**Drosophila melanogaster GstD8 (Glutathione S transferase D8)**

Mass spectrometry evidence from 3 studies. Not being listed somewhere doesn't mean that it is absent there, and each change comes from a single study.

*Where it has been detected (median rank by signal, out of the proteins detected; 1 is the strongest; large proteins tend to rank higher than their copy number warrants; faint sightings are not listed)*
larva  no. 1900 of 5000 (1 study)
prepupa  no. 4100 of 6900 (1 study)

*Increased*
P. entomophila infection (16 h) vs uninfected — dissected guts of adult female Drosophila melanogaster — 1.7× (n=5)
salm knockdown vs wild type — indirect flight muscles of adult Drosophila melanogaster — 3× (n=2)